STT3B (Dolichyl-diphosphooligosaccharide--protein glycosyltransferase subunit STT3B) in Arabidopsis thaliana

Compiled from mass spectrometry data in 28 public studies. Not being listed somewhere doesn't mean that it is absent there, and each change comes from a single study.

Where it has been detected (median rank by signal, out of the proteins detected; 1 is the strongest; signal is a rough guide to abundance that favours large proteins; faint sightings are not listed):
- leaf epidermis [rank 1200 of 3700 (1 study)]
- leaf epidermis (Arabidopsis thaliana with Fusarium graminearum) [rank 1200 of 3600 (1 study)]
- root [rank 1800 of 6600 (5 studies, 990 to 2300)]
- mature pollen [rank 1500 of 3700 (1 study)]
- cultured cells [rank 1700 of 3500 (3 studies, 1300 to 2400)]
- cell suspension culture [rank 2000 of 4800 (1 study)]
- rosette [rank 1800 of 3600 (2 studies, 810 to 2800)]
- seedling [rank 2100 of 4300 (7 studies, 1600 to 3300)]
- shoot [rank 2500 of 6000 (3 studies, 2100 to 4100)]
- seed [rank 2900 of 7800 (1 study)]
- whole plant [rank 2600 of 5600 (4 studies, 1700 to 6100)]
- leaf [rank 2800 of 4300 (1 study)]

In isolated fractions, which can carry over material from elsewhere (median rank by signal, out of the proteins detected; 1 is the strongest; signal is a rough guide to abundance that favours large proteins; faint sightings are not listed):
- inflorescence, nuclei-enriched extract [rank 340 of 3200 (1 study)]
- leaf, membranes [rank 240 of 1500 (1 study)]
- root, plasma membrane [rank 1100 of 4800 (1 study)]

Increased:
- nitrogen starvation vs control with nitrogen, in atg7 knockout [Arabidopsis thaliana plants]: 2.2x (n=4)
- nitrogen starvation vs control with nitrogen, in atg8 nine-gene mutant [Arabidopsis thaliana plants]: 2.6x (n=4)